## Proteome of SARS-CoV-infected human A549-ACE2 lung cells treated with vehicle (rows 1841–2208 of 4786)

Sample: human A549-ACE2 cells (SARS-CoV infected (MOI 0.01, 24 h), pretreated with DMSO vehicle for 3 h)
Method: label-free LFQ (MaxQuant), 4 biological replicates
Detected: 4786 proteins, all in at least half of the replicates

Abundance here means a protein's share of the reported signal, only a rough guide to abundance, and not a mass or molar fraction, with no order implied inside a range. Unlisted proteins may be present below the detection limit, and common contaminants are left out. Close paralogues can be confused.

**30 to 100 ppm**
gene	organism
1a	Severe acute respiratory syndrome coronavirus
ABCB6	Homo sapiens
ABCC3	Homo sapiens
ABHD10	Homo sapiens
ABHD12	Homo sapiens
ABLIM1	Homo sapiens
ACAD9	Homo sapiens
ACOX1	Homo sapiens
ACSS2	Homo sapiens
ACTBL2	Homo sapiens
ADA	Homo sapiens
ADD1	Homo sapiens
ADI1	Homo sapiens
ADPGK	Homo sapiens
AGFG2	Homo sapiens
AHCYL1	Homo sapiens
AIP	Homo sapiens
AKAP13	Homo sapiens
ALDH16A1	Homo sapiens
ANLN	Homo sapiens
ANXA10	Homo sapiens
APOL2	Homo sapiens
ARF5	Homo sapiens
ARFGAP2	Homo sapiens
ARHGEF1	Homo sapiens
ARL2	Homo sapiens
ARL6IP1	Homo sapiens
ARL6IP5	Homo sapiens
ARPP19	Homo sapiens
ATE1	Homo sapiens
ATP13A1	Homo sapiens
ATP5F1EP2/ATP5F1E	Homo sapiens
ATRX	Homo sapiens
ATXN2	Homo sapiens
AUP1	Homo sapiens
BCL2L13	Homo sapiens
BIN1	Homo sapiens
BIRC6	Homo sapiens
BLMH	Homo sapiens
BPNT1	Homo sapiens
BRIX1	Homo sapiens
BYSL	Homo sapiens
C8orf33	Homo sapiens
C9orf78	Homo sapiens
CBX1	Homo sapiens
CD55	Homo sapiens
CD59	Homo sapiens
CDC123	Homo sapiens
CDC42BPB	Homo sapiens
CDS2	Homo sapiens
CHLSN	Homo sapiens
CHTOP	Homo sapiens
CIAO1	Homo sapiens
CLNS1A	Homo sapiens
CLPB	Homo sapiens
COA6	Homo sapiens
COL18A1	Homo sapiens
COMT	Homo sapiens
COPS6	Homo sapiens
COPZ1	Homo sapiens
CPT2	Homo sapiens
CRAT	Homo sapiens
CRK	Homo sapiens
CSNK1A1	Homo sapiens
CSNK2A2	Homo sapiens
CTNNA2	Homo sapiens
CTSA	Homo sapiens
CTSZ	Homo sapiens
CUL4A	Homo sapiens
CUX1	Homo sapiens
CYCS	Homo sapiens
DAD1	Homo sapiens
DAG1	Homo sapiens
DDAH2	Homo sapiens
DDRGK1	Homo sapiens
DDX39A	Homo sapiens
DDX41	Homo sapiens
DFFA	Homo sapiens
DHCR24	Homo sapiens
DHX16	Homo sapiens
DHX36	Homo sapiens
DHX57	Homo sapiens
DNAJC10	Homo sapiens
DNTTIP2	Homo sapiens
DPM1	Homo sapiens
DSC2/DSC1	Homo sapiens
DUSP3	Homo sapiens
DYNC2H1	Homo sapiens
DYNLL2	Homo sapiens
ECHDC1	Homo sapiens
EDC4	Homo sapiens
EEF1E1	Homo sapiens
EHBP1L1	Homo sapiens
EIF2B4	Homo sapiens
EIF2D	Homo sapiens
EIF4EBP1	Homo sapiens
EMC2	Homo sapiens
ENO3	Homo sapiens
ENOPH1	Homo sapiens
EPN1	Homo sapiens
ERGIC3	Homo sapiens
ERLIN1	Homo sapiens
ESF1	Homo sapiens
EXOC4	Homo sapiens
EXOC7	Homo sapiens
EXOC8	Homo sapiens
EXOSC6	Homo sapiens
FAF1	Homo sapiens
FAHD1	Homo sapiens
FAM114A2	Homo sapiens
FHL1	Homo sapiens
FHL2	Homo sapiens
FIS1	Homo sapiens
FMNL1	Homo sapiens
FNDC3B	Homo sapiens
GAA	Homo sapiens
GAK	Homo sapiens
GAPVD1	Homo sapiens
GFUS	Homo sapiens
GGT1/GGT3P/GGT2P	Homo sapiens
GINS3	Homo sapiens
GIT1	Homo sapiens
GMFB	Homo sapiens
GMPR2	Homo sapiens
GNG5	Homo sapiens
GOLGA5	Homo sapiens
GPC1	Homo sapiens
GTF2F2	Homo sapiens
GTF3C1	Homo sapiens
GTF3C4	Homo sapiens
HAT1	Homo sapiens
HBS1L	Homo sapiens
HMBS	Homo sapiens
HMCES	Homo sapiens
HMGCL	Homo sapiens
HSPB8	Homo sapiens
HSPG2	Homo sapiens
HYPK	Homo sapiens
IDH3G	Homo sapiens
IGBP1	Homo sapiens
ILVBL	Homo sapiens
IMPA1	Homo sapiens
IQGAP3	Homo sapiens
IREB2	Homo sapiens
IRF2BP2	Homo sapiens
KDM3B	Homo sapiens
KIAA1217	Homo sapiens
KIF2A	Homo sapiens
KNOP1	Homo sapiens
KPNA3	Homo sapiens
LACTB	Homo sapiens
LEMD2	Homo sapiens
LIG1	Homo sapiens
LRRFIP2	Homo sapiens
LSM12	Homo sapiens
LSM14A	Homo sapiens
LSM2	Homo sapiens
LSM6	Homo sapiens
LYPLA2	Homo sapiens
MALT1	Homo sapiens
MAP2K1	Homo sapiens
MAP7D1	Homo sapiens
MBNL1	Homo sapiens
MBOAT7	Homo sapiens
METTL1	Homo sapiens
METTL16	Homo sapiens
MFF	Homo sapiens
MGME1	Homo sapiens
Mgu	Homo sapiens
MIA2	Homo sapiens
MIEN1	Homo sapiens
MLPH	Homo sapiens
MMS19	Homo sapiens
MOB1A/MOB1B	Homo sapiens
MRPL1	Homo sapiens
MRPL10	Homo sapiens
MRPL13	Homo sapiens
MRPL39	Homo sapiens
MRPL50	Homo sapiens
MRPL9	Homo sapiens
MRPS7	Homo sapiens
MTX2	Homo sapiens
MVK	Homo sapiens
MYDGF	Homo sapiens
MYEF2	Homo sapiens
MYO5A	Homo sapiens
NBN	Homo sapiens
NDE1	Homo sapiens
NDUFA5	Homo sapiens
NDUFA7	Homo sapiens
NDUFA8	Homo sapiens
NDUFB11	Homo sapiens
NDUFB9	Homo sapiens
NDUFS4	Homo sapiens
NDUFV3	Homo sapiens
NEDD8	Homo sapiens
NFS1	Homo sapiens
NHP2	Homo sapiens
NKRF	Homo sapiens
NMES1	Homo sapiens
NOB1	Homo sapiens
NOC2L	Homo sapiens
NOC3L	Homo sapiens
NOL6	Homo sapiens
NOP16	Homo sapiens
NOSIP	Homo sapiens
NTMT1	Homo sapiens
NUBP1	Homo sapiens
NUP35	Homo sapiens
NUP37	Homo sapiens
OCIAD1	Homo sapiens
OCIAD2	Homo sapiens
OGA	Homo sapiens
OGFR	Homo sapiens
OPTN	Homo sapiens
OXA1L	Homo sapiens
P3H1	Homo sapiens
PALS1	Homo sapiens
PDCL3	Homo sapiens
PDHX	Homo sapiens
PEA15	Homo sapiens
PFDN4	Homo sapiens
PFKFB3	Homo sapiens
PGM3	Homo sapiens
PIN4	Homo sapiens
PITPNB	Homo sapiens
PLOD1	Homo sapiens
PLOD3	Homo sapiens
PNPO	Homo sapiens
POLD1	Homo sapiens
POLDIP3	Homo sapiens
POLE3	Homo sapiens
POLR1C	Homo sapiens
POLR1G	Homo sapiens
POLR2E	Homo sapiens
PPL	Homo sapiens
PPP1R10	Homo sapiens
PPP2R5D	Homo sapiens
PPP4R2	Homo sapiens
PPP4R3A	Homo sapiens
PRKAA1	Homo sapiens
PRMT3	Homo sapiens
PRPF4	Homo sapiens
PRXL2A	Homo sapiens
PSMF1	Homo sapiens
PTGR2	Homo sapiens
PTK2	Homo sapiens
PTPN1	Homo sapiens
PTPN12	Homo sapiens
PTPN23	Homo sapiens
PTPRF	Homo sapiens
PUM3	Homo sapiens
PUS7	Homo sapiens
PVR	Homo sapiens
PYCR2	Homo sapiens
QDPR	Homo sapiens
QNG1	Homo sapiens
RAB1B/RAB1C	Homo sapiens
RAB35	Homo sapiens
RAB3GAP2	Homo sapiens
RAB5A	Homo sapiens
RACGAP1	Homo sapiens
RAD21	Homo sapiens
RAE1	Homo sapiens
RALA	Homo sapiens
RANBP3	Homo sapiens
RAP2B	Homo sapiens
RAVER1	Homo sapiens
RBM27	Homo sapiens
RBMS2	Homo sapiens
RDH14	Homo sapiens
RFC3	Homo sapiens
RHEB	Homo sapiens
RIC8A	Homo sapiens
RNF20	Homo sapiens
RRP9	Homo sapiens
RTF2	Homo sapiens
RTN1	Homo sapiens
SARS2	Homo sapiens
SCAF11	Homo sapiens
SCO1	Homo sapiens
SEC24B	Homo sapiens
SEC61A1/SEC61A2	Homo sapiens
SEC63	Homo sapiens
SETD3	Homo sapiens
SF3B5	Homo sapiens
SHC1	Homo sapiens
SKIC3	Homo sapiens
SLC27A2	Homo sapiens
SLC4A2	Homo sapiens
SMAP	Homo sapiens
SMARCA1	Homo sapiens
SMCHD1	Homo sapiens
SMNDC1	Homo sapiens
SNRPG/SNRPGP15	Homo sapiens
SPAG7	Homo sapiens
SPART	Homo sapiens
SPATS2L	Homo sapiens
SPCS2	Homo sapiens
SPECC1	Homo sapiens
SPG7	Homo sapiens
SPINT2	Homo sapiens
SQLE	Homo sapiens
SRPK1	Homo sapiens
SRSF11	Homo sapiens
SRSF4	Homo sapiens
SUPT6H	Homo sapiens
SWAP70	Homo sapiens
SYMPK	Homo sapiens
TACO1	Homo sapiens
TAX1BP1	Homo sapiens
TBL1XR1	Homo sapiens
TBL3	Homo sapiens
TEX264	Homo sapiens
TFB2M	Homo sapiens
TGOLN2	Homo sapiens
THOC1	Homo sapiens
TIMM10	Homo sapiens
TIMM8A	Homo sapiens
TK1	Homo sapiens
TMCO1	Homo sapiens
TMED1	Homo sapiens
TMEM106B	Homo sapiens
TMEM109	Homo sapiens
TMEM11	Homo sapiens
TMEM214	Homo sapiens
TMEM245	Homo sapiens
TNS4	Homo sapiens
TRA2A	Homo sapiens
TRAPPC3	Homo sapiens
TRIP11	Homo sapiens
TRIP13	Homo sapiens
TRIP6	Homo sapiens
TRMT1L	Homo sapiens
TRMT5	Homo sapiens
TSG101	Homo sapiens
TSPAN6	Homo sapiens
TUBB2B	Homo sapiens
TYMS	Homo sapiens
UBA3	Homo sapiens
UBA6	Homo sapiens
UBE2O	Homo sapiens
UBL5	Homo sapiens
UBQLN2	Homo sapiens
UBR7	Homo sapiens
UCK2	Homo sapiens
UGT1A6	Homo sapiens
UPP1	Homo sapiens
UTP14A	Homo sapiens
UTP18	Homo sapiens
UTRN	Homo sapiens
VRK1	Homo sapiens
VTA1	Homo sapiens
WBP2	Homo sapiens
WDR11	Homo sapiens
WDR44	Homo sapiens
WDR5	Homo sapiens
XPNPEP1	Homo sapiens
XPOT	Homo sapiens
YARS2	Homo sapiens
YKT6	Homo sapiens
YME1L1	Homo sapiens
YTHDF2	Homo sapiens
ZC3H14	Homo sapiens
ZC3H18	Homo sapiens
ZCCHC8	Homo sapiens
ZNRD2	Homo sapiens
ZPR1	Homo sapiens